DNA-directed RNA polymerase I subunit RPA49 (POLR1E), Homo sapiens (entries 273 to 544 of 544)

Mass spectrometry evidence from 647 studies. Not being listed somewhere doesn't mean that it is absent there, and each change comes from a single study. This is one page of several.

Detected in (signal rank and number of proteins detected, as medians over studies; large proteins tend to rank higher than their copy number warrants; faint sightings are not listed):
SCC13 cells; no. 2600 of 4400 (1 study)
OV231 cells; no. 3400 of 7200 (1 study)
KURAMOCHI cells; no. 2800 of 5100 (1 study)
TT cells; no. 3600 of 8100 (1 study)
fibroblasts (Homo sapiens with human cytomegalovirus); no. 3300 of 6600 (1 study)
OV81.2 cells; no. 3400 of 7200 (1 study)
HUVEC; no. 3500 of 7500 (4 studies, 3300 to 4900)
melanoma; no. 3500 of 7400 (2 studies, 2500 to 4400)
MOLT-4 cells; no. 3000 of 5600 (2 studies, 2500 to 3500)
U-87 MG cells; no. 3600 of 7900 (2 studies, 2600 to 4600)
ERα-CALUX cells; no. 2800 of 4700 (1 study)
Mono-Mac-6 cells; no. 3100 of 6000 (1 study)
LPS141 cells; no. 3300 of 6600 (1 study)
breast tumor; no. 2700 of 4400 (2 studies, 2600 to 2800)
T cells; no. 2600 of 4000 (3 studies, 2200 to 3700)
HFFF-TERT fibroblasts (Homo sapiens with Vaccinia virus); no. 3400 of 6900 (2 studies, 3400 to 3500)
umbilical vein endothelial cells; no. 3300 of 6500 (1 study)
pancreatic neuroendocrine neoplasm; no. 3400 of 7000 (1 study)
HBEC3-KT cells; no. 2800 of 4600 (1 study)
cultured breast cell line; no. 3400 of 6900 (1 study)
HFFF-TERT fibroblasts (Homo sapiens with human cytomegalovirus); no. 3200 of 5800 (1 study)
H1299 cells; no. 3600 of 7500 (2 studies, 2300 to 4900)
HFFF-TERT fibroblasts (Homo sapiens with Human betaherpesvirus 5); no. 3500 of 7000 (2 studies, 3400 to 3500)
AC16 cells; no. 3300 of 6500 (2 studies, 3300 to 3400)
mesangial cells; no. 3500 of 6800 (1 study)
HFFF-TERT fibroblasts; no. 3500 of 6900 (2 studies, 3400 to 3500)
cerebral organoids; no. 3300 of 6100 (2 studies, 2900 to 3700)
THP-1 macrophages; no. 3100 of 5500 (3 studies, 1700 to 3300)
colon organoids; no. 3600 of 7500 (1 study)
keratinocytes; no. 2900 of 4900 (1 study)
NCI-H292 cells; no. 3200 of 6000 (1 study)
cervical squamous cell carcinoma cells; no. 3400 of 6300 (1 study)
cholangiocytes; no. 3600 of 7500 (1 study)
mesenchymal stem cells; no. 3500 of 6900 (2 studies, 3100 to 3900)
diffuse intrinsic pontine glioma cells; no. 2600 of 3800 (1 study)
VL-17A cells; no. 3300 of 6100 (1 study)
peripheral blood leukemia cells; no. 3200 of 5600 (3 studies, 3100 to 3600)
SKM-1 cells; no. 3300 of 6000 (1 study)
peripheral blood AML blasts; no. 3100 of 5500 (1 study)
BT-474 cells; no. 3300 of 6100 (3 studies, 2800 to 3600)
A2780 cells; no. 3600 of 7300 (3 studies, 1800 to 4400)
NB1 cells; no. 3900 of 8300 (2 studies, 3800 to 4000)
kidney tubular epithelial cells; no. 4100 of 9200 (1 study)
HPAF-II cells; no. 3000 of 4900 (1 study)
HFFF2 cells; no. 3500 of 6700 (1 study)
HEK293A cells; no. 2800 of 4400 (1 study)
GP2d cells; no. 3400 of 6200 (1 study)
mammary xenograft tumor (Homo sapiens with Mus musculus); no. 3900 of 8100 (1 study)
BLM cells; no. 3800 of 7700 (1 study)
SK-OV-3 cells; no. 2900 of 4400 (2 studies, 2600 to 3200)
iPSC-derived microglia; no. 3600 of 6700 (2 studies, 3000 to 4200)
NCI-H2030 cells; no. 3300 of 5600 (2 studies, 3100 to 3500)
HMC3 cells; no. 4000 of 8100 (2 studies, 3900 to 4100)
NB4 cells; no. 3400 of 6000 (1 study)
CaOV3 cells; no. 3200 of 5000 (1 study)
THP-1 cells (Homo sapiens with Semliki Forest virus); no. 3100 of 4900 (1 study)
143B cells; no. 3000 of 4500 (1 study)
Ewing sarcoma cells; no. 3800 of 7300 (1 study)
A375R cells; no. 3400 of 5600 (1 study)
H441 cells; no. 4100 of 7700 (2 studies, 3600 to 4600)
NCI-H660 cells; no. 4600 of 9500 (1 study)
induced neurons; no. 4100 of 7600 (3 studies, 3200 to 5000)
brain endothelial cells; no. 4400 of 8500 (1 study)
KBM-7 cells; no. 4100 of 7500 (1 study)
peripheral blood mononuclear cells; no. 3700 of 6100 (2 studies, 3400 to 4000)
proximal tubular epithelial cells; no. 3800 of 6400 (1 study)
DU145 cells; no. 3700 of 6000 (1 study)
iPSC-derived astrocytes; no. 3700 of 6000 (2 studies, 3200 to 4300)
neural stem cells; no. 4400 of 8400 (2 studies, 3500 to 5300)
lung; no. 4800 of 9800 (2 studies, 3700 to 5800)
LM3 cells; no. 3500 of 5300 (1 study)
NT2-D1 cells; no. 3400 of 5000 (1 study)
DKFZ-BT40 cells; no. 3700 of 5600 (1 study)
Ewing sarcoma xenograft tumors (Homo sapiens with Mus musculus); no. 3700 of 5600 (1 study)
COR-L24 cells; no. 4600 of 8500 (1 study)
iPSC-derived endothelial cells; no. 4100 of 6700 (1 study)
aortic endothelial cells; no. 4600 of 8600 (1 study)
tumor; no. 4000 of 6200 (1 study)
vertebra bone marrow; no. 3700 of 5400 (1 study)
SaOS-2 cells; no. 4200 of 7000 (1 study)
low-grade serous ovarian carcinoma cell lines; no. 3800 of 5500 (1 study)
pericytes (Homo sapiens with Severe acute respiratory syndrome coronavirus 2); no. 4100 of 6500 (1 study)
iPSC-derived astrocytes (Homo sapiens with JC polyomavirus); no. 4500 of 7600 (1 study)
naive T cells; no. 3800 of 5400 (1 study)
pericytes (Homo sapiens with Human immunodeficiency virus 1 with Severe acute respiratory syndrome coronavirus 2); no. 4200 of 6500 (1 study)
BJ-5ta cells; no. 4100 of 6400 (1 study)
retinal pigment epithelium; no. 4400 of 7100 (1 study)
DKFZ-BT66 cells; no. 3900 of 5700 (1 study)
lung tumor; no. 4300 of 6800 (2 studies, 4200 to 4400)
skin tumor; no. 4300 of 6500 (1 study)
ovarian tumor; no. 4800 of 8100 (2 studies, 4000 to 5600)
pericytes; no. 4300 of 6500 (1 study)
liver sinusoidal endothelial cells; no. 4500 of 6800 (1 study)
midbrain organoids; no. 4300 of 6300 (1 study)
kidney endothelial cells; no. 5100 of 8500 (1 study)
patient-derived tumoroids; no. 4600 of 6600 (1 study)
iPSC-derived midbrain progenitor cells; no. 4600 of 6700 (1 study)
iPSC-derived neural cells; no. 5100 of 8300 (1 study)
lung endothelial cells; no. 5200 of 8500 (1 study)
colon goblet cells; no. 4700 of 6800 (1 study)
MFM223 and MDA-MB-231 cells; no. 4800 of 6900 (1 study)
medulloblastoma; no. 5200 of 8200 (1 study)
endothelial colony forming cells; no. 5300 of 8300 (1 study)
cardiac endothelial cells; no. 5300 of 8400 (1 study)
valve interstitial cells; no. 5100 of 7600 (1 study)
medulloblastoma tumor; no. 5300 of 8300 (1 study)
hESC-derived organoids; no. 5000 of 7200 (1 study)
liver endothelial cells; no. 5400 of 8400 (1 study)
iPSC-derived neuronal cells; no. 5300 of 7600 (1 study)
blood outgrowth endothelial cells; no. 5600 of 8300 (1 study)
SK-MEL-147 cells; no. 5500 of 8000 (1 study)
lentoid bodies; no. 6000 of 8700 (1 study)

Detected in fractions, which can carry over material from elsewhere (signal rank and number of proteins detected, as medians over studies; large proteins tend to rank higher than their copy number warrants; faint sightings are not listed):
H1299 cells, nuclear inclusions; no. 300 of 3300 (1 study)
HAP1 cells, nucleus; no. 290 of 2400 (1 study)
HEK293 cells, chromatin; no. 550 of 4500 (1 study)
HCT116 cells, nucleoli; no. 270 of 970 (1 study)
HL-60 cells, nucleus; no. 420 of 1900 (1 study)
U2OS cells, nucleus; no. 600 of 3100 (1 study)
HEK293 cells, Sarkosyl-soluble fraction; no. 650 of 3300 (1 study)
KBM-7 cells, chromatin; no. 640 of 3200 (1 study)
IMR-90 cells, insoluble fraction; no. 1000 of 7300 (1 study)
MDA-MB-231 cells, nucleus; no. 900 of 4600 (1 study)
Huh7 cells, nucleus; no. 880 of 4200 (1 study)
BEAS-2B cells, nucleus; no. 820 of 3600 (1 study)
U2OS cells, chromatin; no. 830 of 3600 (2 studies, 600 to 1100)
HEK293 cells, nucleoplasm; no. 970 of 4000 (1 study)
HEK293T cells, microsomes; no. 1500 of 6400 (1 study)
PC-3 cells, membranes; no. 1300 of 4600 (1 study)
fibroblasts, nucleus; no. 1600 of 6600 (1 study)
fibroblasts, nucleus (Homo sapiens with Murine respirovirus); no. 1700 of 6600 (1 study)

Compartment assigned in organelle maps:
nucleus; U2OS cells, NCI-H1568 cells, NCI-H1975 cells, NCI-H2009 cells, NCI-H727 cells, Flp-In 293 cells, SGBS preadipocytes, CFBE41o- cells
high-density nucleosol, including ribosome; HCC827 cells, MCF7 cells, NCI-H322 cells, U251 cells

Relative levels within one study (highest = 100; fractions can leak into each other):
HCC1954 cells 100, SK-BR-3 cells 82, BT-549 cells 82, HCC1937 cells 78, down to HCC70 cells 57
induced pluripotent stem cells 100, embryoid bodies 75, foreskin fibroblasts 40
HT-29 cells 100, induced pluripotent stem cells 82, RKO cells 43
PLB-985 cells 100, HL-60 cells 95, U-937 cells 76, MV4-11 cells 71, down to NB4 cells 27
ALL-PO cells 100, NALM-6 cells 67, NALL-1 cells 66, MHH-CALL-2 cells 58, down to TALL-104 cells 33
KYSE-270 cells 100, SU.86.86 cells 62, TT cells 28, COR-L24 cells 18
induced pluripotent stem cells 100, iPSC-derived endothelial cells 18, HUVEC 16
U2OS cells 100, HCT116 cells 97, HEK293T cells 57, RPE1 cells 54
HLF cells 100, HLE cells 93, HuH-1 cells 72, HuH-6 cells 65, down to SNU-387 cells 28
BLM cells 100, SK-MEL-147 cells 40, LPS141 cells 39, SK-MEL-2 cells 32, down to NCI-H1975 cells 11
HLF cells 100, HLE cells 93, HuH-1 cells 73, PH5CM-LTb1 cells 69, down to SNU-387 cells 28
GIN31 cells 100, GIN8 cells 55, GIN28 cells 54, astrocytes 38
ES-2 cells 100, JHOC-5 cells 80, NIH:OVCAR-3 cells 62, A2780 cells 55, down to KURAMOCHI cells 20
fractions of neural stem cells: nucleus 100, cytosol 48, whole 48
K562 cells 100, MOLM-16 cells 55, NOMO-1 cells 32
BT-549 cells 100, MCF10A cells 85, MDA-MB-231 cells 42
fractions of HEK293T cells: microsomes 100, whole 92, REEP5-positive ER membrane vesicles 32

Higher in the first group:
human A1847 ovarian cancer cells | thalidomide-degrader-resistant vs parental | 2.6× (n=4)
primary B cells isolated from human peripheral blood and cultured | EBV infection (2 days) vs uninfected | 1.6× (n=3)
primary B cells isolated from human peripheral blood and cultured | EBV infection (4 days) vs uninfected | 1.9× (n=3)
primary B cells isolated from human peripheral blood and cultured | EBV infection (7 days) vs uninfected | 1.7× (n=3)
primary B cells isolated from human peripheral blood and cultured | EBV infection (14 days) vs uninfected | 1.4× (n=3)
adipocytes differentiated in culture from stromal vascular fraction cells of human subcutaneous adipose tissue | rosiglitazone vs solvent control | 1.7× (n=7)
laser-microdissected epithelial cells from human fallopian tube lesions and high-grade serous carcinoma | STIL vs FOXJ1-negative epithelium | 1.5× (n=8)
laser-microdissected epithelial cells from human fallopian tube lesions and high-grade serous carcinoma | invasive carcinoma vs FOXJ1-negative epithelium | 1.8× (n=6)
crude chromatin fraction of human HEK293 cells | heat shock vs control | 1.6× (n=3)
crude chromatin fraction of human HEK293 cells | heat shock followed by recovery vs control | 1.6× (n=3)
human HEK293T cells | cPDS vs untreated | 1.7× (n=5)
human HFF-1 foreskin fibroblasts | HCMV infection (72 h) vs mock, in wild-type cells | 1.5× (n=4)
human HFF-1 foreskin fibroblasts | HCMV infection (72 h) vs mock, in ZAP knockout cells | 1.6× (n=4)
human HMC3 microglial cells | narciclasine (24 h) vs DMSO | 1.5× (n=3)
human HT-1080 cells | NCGC-6782 (1 µM, 24 h) vs DMSO | 1.7× (n=4)
human induced pluripotent stem cells 201B7 vs human dermal fibroblasts HDF1388 in culture | iPSC 201B7 vs parental dermal fibroblasts | 4.3× (n=3)
human induced pluripotent stem cells differentiated into keratinocytes in culture | passage 0 vs day 17 of differentiation | 1.7× (n=5)
human Ff-I01 iPSCs differentiated into hepatocyte-like cells in 2D culture | day 4 of differentiation vs day 0 iPSCs | 1.5× (n=2)
human Ff-I01 iPSCs differentiated into hepatocyte-like cells in 2D culture | day 7 of differentiation vs day 0 iPSCs | 1.5× (n=3)
IL-2 expanded human MAIT cells isolated from blood and cultured | stimulation (anti-CD3/CD28, IL-12, IL-18, 18 h) vs IL-2 only | 1.6× (n=4)
laser-microdissected cells from formalin-fixed prostate tissue of a patient with signet ring cell carcinoma | signet ring carcinoma cells vs non-cancerous epithelial cells | 2.1× (n=3)
human induced pluripotent stem cell-derived retinal pigment epithelium monolayers | 12 h after enzymatic dissociation vs undissociated monolayer | 1.6× (n=3)
human induced pluripotent stem cell-derived retinal pigment epithelium monolayers | 48 h after enzymatic dissociation vs undissociated monolayer | 1.7× (n=3)
human THP-1 cells | Semliki Forest virus infection vs mock | 2.2× (n=4)
human U251 glioblastoma cells | 10 µM ALGERNON (72 h) vs untreated | 1.5× (n=3)

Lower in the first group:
human 1BR3-hTERT immortalized fibroblasts | 6 Gy irradiation (48 h) vs untreated, in PBRM1 knockout cells | 1.5× (n=2)
human 22Rv1 prostate cancer cells | PeS-9 (4 µM, 48 h) vs DMSO vehicle | 1.6× (n=3)
human A375 melanoma cells | A922500 (DGAT1 inhibitor, 72 h) vs untreated | 1.6× (n=3)
human A431 epidermoid carcinoma cells | gefitinib (48 h) vs untreated, both with control siRNA | 1.3× (n=3)
human ASC/TERT1 adipose-derived mesenchymal stem cells carrying an empty vector | osteogenic induction for 14 days vs growth medium (day 0), mock control cells | 2.2× (n=3)
human ASC/TERT1 adipose-derived mesenchymal stem cells carrying a control shRNA vector | osteogenic induction for 14 days vs growth medium (day 0), control shRNA cells | 1.8× (n=3)
differentiated epithelial cells of human colon organoids grown in vitro vs stem cells of human colon organoids grown in vitro | differentiated cells vs stem cells | 1.7× (n=3)
10-week cortical organoids differentiated from human induced pluripotent stem cells vs human induced pluripotent stem cells (UCLiOO017-A-1 line) | cortical organoids (IDMA medium) vs undifferentiated iPSCs | 73× (n=3)
conditioned medium of human H1299 leader subpopulation cells vs conditioned medium of human H1299 follower subpopulation cells | leader vs follower subpopulation | 2.6× (n=4)
human neural stem cells differentiated in culture for 14 days vs human neural stem cells in culture | 14 days of differentiation (PBS) vs undifferentiated | 1.9× (n=3)
embryoid bodies differentiated from human hi12 iPSCs vs human hi12 induced pluripotent stem cells | embryoid bodies vs iPSCs | 1.3× (n=3)
embryoid bodies differentiated from human H9 embryonic stem cells vs human H9 embryonic stem cells | embryoid body differentiation vs undifferentiated stem cells | 1.4× (n=3)
embryoid bodies differentiated from human HS980 embryonic stem cells vs human HS980 embryonic stem cells | embryoid body differentiation vs undifferentiated stem cells | 1.3× (n=3)
FACS-sorted erythroid cells from in vitro differentiation of human CD34+ hematopoietic stem and progenitor cells | orthochromatic stage vs polychromatophilic stage | 1.7× (n=4)
microdissected parenchymal regions of pancreas from pancreatic ductal adenocarcinoma patients | neoplastic parenchyma vs histologically healthy acinar parenchyma | 8.4× (n=9)
human HCC827 lung adenocarcinoma cells | gefitinib-resistant HCC827/GR vs parental HCC827 | 2.1× (n=3)
human HCT116 colorectal cancer cells | CSC-enriched spheroids in serum-free 3D culture vs adherent parental cells in serum-containing medium | 2.2× (n=3)
human HEK293T cells | chronic heat stress 39 °C for 4 days vs 37 °C, Hsp90β knockout | 1.6× (n=3)
human HL-60 clone 15 cells | sodium butyrate (0.5 mM, 5 days) vs undifferentiated | 1.6× (n=4)
human HL-60 clone 15 cells | sodium butyrate plus IL-5 (5 days) vs undifferentiated | 1.7× (n=4)
polysomes isolated from human Huh7 cells | poliovirus (4 h) vs mock | quantified only in Mock (n=3)
human imBMEP-A immortalized bone marrow erythroid progenitor cells | day 7 vs day 0 of differentiation | 11× (n=8)
proliferative early-passage human IMR90 lung fibroblasts | DMAG-17 (3 days) vs untreated | 1.5× (n=3)
proliferative early-passage human IMR90 lung fibroblasts | serum starvation (0.01% FBS, 1 day) vs complete medium | 1.8× (n=3)
induced hepatocytes differentiated from human iPSCs in culture vs human induced pluripotent stem cells | induced hepatocytes vs iPSCs, both control | 5.1× (n=5)
human hiPSC-derived Ngn2-induced neurons vs human hiPSCs | Ngn2-induced neurons (18 days) vs hiPSCs | 3.9× (n=2)
H9 human embryonic stem cells differentiating into induced neurons by NGN2 induction | day 1 vs day 0 of neuronal differentiation | 2× (n=2)
H9 human embryonic stem cells differentiating into induced neurons by NGN2 induction | day 2 vs day 0 of neuronal differentiation | 2.5× (n=2)
H9 human embryonic stem cells differentiating into induced neurons by NGN2 induction | day 4 vs day 0 of neuronal differentiation | 2.5× (n=2)
H9 human embryonic stem cells differentiating into induced neurons by NGN2 induction | day 6 vs day 0 of neuronal differentiation | 2.8× (n=2); this study has 3 more such comparisons
human iPSC-derived cells carrying doxycycline-inducible NGN2, cultured feeder-free | day 7 of neuronal induction vs undifferentiated iPSCs | 3.4× (n=3)
human iPSC-derived cells carrying doxycycline-inducible NGN2, cultured feeder-free | day 14 of neuronal induction vs undifferentiated iPSCs | 3.3× (n=3)
laser-microdissected inner epidermis (excluding stratum corneum) of human skin biopsies | lesional vs non-lesional skin of psoriasis patients | 1.7× (n=8)
human iPSC-derived endothelial cells vs human induced pluripotent stem cells | iPSC-derived endothelial cells (day 21) vs undifferentiated iPSCs | 5.3× (n=3)
human induced pluripotent stem cells differentiated into keratinocytes in culture | day 17 of differentiation vs day 0 | 3.6× (n=5)
human KOLF2.1J iPSCs differentiated into neurons in culture | day 3 of neuronal differentiation vs undifferentiated iPSCs | 1.5× (n=5)
human KOLF2.1J iPSCs differentiated into neurons in culture | day 7 of neuronal differentiation vs undifferentiated iPSCs | 2.1× (n=5)
human KOLF2.1J iPSCs differentiated into neurons in culture | day 10 of neuronal differentiation vs undifferentiated iPSCs | 2.7× (n=5)
human KOLF2.1J iPSCs differentiated into neurons in culture | day 14 of neuronal differentiation vs undifferentiated iPSCs | 3.4× (n=5); this study has 2 more such comparisons
human Ff-I01 iPSCs differentiated into hepatocyte-like cells in 2D culture | day 17 of differentiation vs day 0 iPSCs | 2.2× (n=2)
human Ff-I01 iPSCs differentiated into hepatocyte-like cells in 2D culture | day 21 of differentiation vs day 0 iPSCs | 2.9× (n=3)
human jejunal enteroids derived from adult stem cells | apical-out suspension culture vs Matrigel culture, both in differentiation medium for 6 days | quantified only in Matrigel enteroids (n=4)
NP-40-soluble proteins of human K562 cells | heat shock (0 h recovery) vs mock shock | 1.6× (n=3)
NP-40-soluble proteins of human K562 cells | heat shock (1 h recovery) vs mock shock | 1.6× (n=3)
NP-40-soluble proteins of human K562 cells | heat shock (2 h recovery) vs mock shock | 1.5× (n=3)
NP-40-soluble proteins of human K562 cells | heat shock (3 h recovery) vs mock shock | 1.3× (n=3)
human LNCaP cells grown in charcoal-stripped serum medium | 10 nM R1881 vs ethanol vehicle | 2.3× (n=3)
human LUHMES cells differentiated towards neurons in culture | day 15 of differentiation vs day 0, wild type | 5.8× (n=3)
human MCF7 breast cancer cells | STARD7 shRNA knockdown vs control shRNA | 1.5× (n=3)
human MCF7 breast cancer cells | long-term estrogen-deprived (LTED) cells in their own estrogen-free medium vs parental cells in normal medium | 1.6× (n=3)
human MDA-MB-231 breast cancer cells | palbociclib (7 days) vs DMSO, in serum-containing medium | 2.5× (n=2)
human MDA-MB-231 breast cancer cells | palbociclib (7 days) vs DMSO, serum-free medium for the last 24 h | 1.8× (n=3)
human MDA-MB-231 breast cancer cells vs human MCF-10A breast epithelial cells | MDA-MB-231 triple-negative breast cancer cells vs non-tumorigenic MCF-10A cells | 2× (n=9)
human PANC-1 pancreatic cancer cells | RMC-7977 (168 h) vs DMSO | 1.7× (n=3)
human PaTu-8902 pancreatic cancer cells | 5 uM brequinar (7 days) vs DMSO | 1.4× (n=3)
human PC3 prostate cancer cells vs human RWPE-1 benign prostate epithelial cells | PC3 prostate cancer cells vs benign RWPE-1 cells, both in MEM | 1.6× (n=3)
human RD embryonal rhabdomyosarcoma cells | STAU1 knockdown vs control | 1.6× (n=3)
human RD-ES Ewing sarcoma cells with doxycycline-inducible EWSR1-FLI1 shRNA | doxycycline-induced EWSR1-FLI1 knockdown vs untreated | 1.6× (n=3)
human ReNcell neural stem cells differentiated into neurons | day 3 vs day 0 of neuronal induction, 2D culture | 1.9× (n=2)
human ReNcell neural stem cells differentiated into neurons | day 8 vs day 0 of neuronal induction, 2D culture | 2.4× (n=2)
human ReNcell neural stem cells differentiated into neurons | day 18 vs day 0 of neuronal induction, 2D culture | 1.9× (n=2)
human ReNcell neural stem cells differentiated into neurons | day 3 vs day 0 of neuronal induction, 3D culture | 1.9× (n=2); this study has 2 more such comparisons
human RPE1 cells arrested in G1 with palbociclib | palbociclib alone (enlarged) vs palbociclib plus Torin1 for 6 days | 1.5× (n=3)
human SH-SY5Y neuroblastoma cells | differentiated vs undifferentiated, wild type | 2× (n=3)
human pluripotent stem cells differentiating into cerebral organoids | 8 days vs 0 min of differentiation | 1.3× (n=4)
PMA-differentiated human THP-1 macrophages vs human THP-1 cells | PMA-differentiated M0 macrophages vs undifferentiated THP-1 monocytes | 2× (n=3)
human naive pluripotent stem cells differentiated in 2D culture toward trophectoderm | 2% DMSO vs N2B27 medium without DMSO | 1.7×
human U1 promonocytic cells latently infected with HIV-1 | prostratin vs untreated | 1.3× (n=3)
human WI-38 fibroblast cells | aging vs control | 2.2×

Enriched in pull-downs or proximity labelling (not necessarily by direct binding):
anti-HA pull-downs from human A375 melanoma cells | HA-EDEM2 pull-down vs empty vector pull-down | 8.2× (n=3)
engineered vascular tissues (fibrin-based 3D hydrogels) from primary human aortic smooth muscle cells, deglycosylated | guanidine-extracted ECM-enriched fraction vs tissue lysis buffer soluble fraction | 5.2× (n=7)
BioID streptavidin pull-downs of BirA*-ARGLU1 from human Flp-In T-REx 293 cells vs streptavidin pull-downs of BirA* control from human Flp-In T-REx 293 cells | BirA*-ARGLU1 pull-down vs BirA* alone, both vehicle-treated | quantified only in ARGLU1 vehicle (n=2)
streptavidin BioID pull-downs from human HEK293 T-REx Flp-In cells | BirA*-ALKBH5 pull-down vs BirA* alone | quantified only in ALKBH5 bait (n=3)
anti-RNA polymerase I (RP4194) immunoprecipitates from nucleoli of human HCT116 cells | RNA pol I (RP4194) immunoprecipitation vs normal IgG control | quantified only in Pol I IP (n=4)
anti-GFP pull-downs from human HCT116 cells | TSR1-GFP pull-down vs untagged control | 3.5× (n=3)
streptavidin pull-downs from human HEK293T (Flp-In T-REx 293) cells with tetracycline-induced expression of the biotin ligase BirA*, grown with biotin | PSMC2-BirA* pull-down vs BirA* alone | 11× (n=4)
anti-FLAG pull-downs from human HEK293T cells | FLAG-SpCas9 wild type pull-down vs FLAG empty vector | quantified only in Cas9 WT (n=3)
anti-GFP pull-downs from human K562 cells | GFP-USP7 pull-down vs GFP alone | quantified only in GFP-USP7 (n=3)
streptavidin pull-downs of biotinylated proteins from human RKO cells expressing TurboID-TRIM52 vs streptavidin pull-downs of biotinylated proteins from human RKO cells expressing TurboID-EGFP | TurboID-TRIM52 pull-down vs TurboID-EGFP pull-down, both with epoxomicin | 4.8× (n=3)
GFP-Trap pull-downs from human U2OS cells with doxycycline-inducible GFP-FAM111 constructs | GFP-FAM111A wild type with doxycycline vs no doxycycline | quantified only in FAM111A WT (n=3)
anti-ARID1A co-immunoprecipitations from human UROtsa urothelial cells | ARID1A antibody pull-down vs IgG control | 8.6× (n=3)

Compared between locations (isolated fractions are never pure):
Homo sapiens A549 cells | late vs early endosomes, infected without amphotericin B | 1.6× lower (n=3)
Homo sapiens | cancer-associated fibroblasts vs cancer cell lines | 2.2× lower (n=3)
Homo sapiens CD4+ T cells | nucleus vs cytosol, resting cells | 6× higher (n=3)
Homo sapiens cultured cells | nucleus vs cytoplasm in mock-infected cells | quantified only in mock nucleus (n=4)
Homo sapiens | fibroblasts vs iPSCs | 2.5× lower (n=3)
Homo sapiens | foreskin fibroblasts vs H9 embryonic stem cells | 1.5× lower (n=3)
Homo sapiens | foreskin fibroblasts vs HS980 embryonic stem cells | 1.4× lower (n=3)
Homo sapiens foreskin fibroblasts | nuclear vs cytoplasmic fraction, mock-infected | 6.6× higher (n=3)
Homo sapiens HEK293F cells | nuclear fraction vs cytoplasmic fraction | 4.8× higher (n=4)
Homo sapiens | HLE cells vs PH5CH hepatocytes | 1.6× higher (n=3)
Homo sapiens | HUVECs vs iPSCs | 4.1× lower (n=3)
human neural stem cells | nucleus vs whole cell input | 2.1× higher (n=4)
human neural stem cells | nucleus vs cytosol | 2.1× higher (n=4)
Homo sapiens | RKO cells vs iPSCs | 1.9× lower (n=3)

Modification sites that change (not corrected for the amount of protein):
K134 acetylation (Q9GZS1): human HAP1 cells | HDAC3 knockout with catalytically inactive HDAC3 vs wild type | 1.5× higher (n=3)
K80 acetylation (Q9GZS1): human HAP1 cells | HDAC3 knockout with catalytically inactive HDAC3 vs wild type | 1.4× higher (n=3)
S385 phosphorylation (Q9GZS1): human SW-480 colorectal adenocarcinoma cells | LB-100 (4 µM, 12 h) vs untreated | 6× higher (n=4)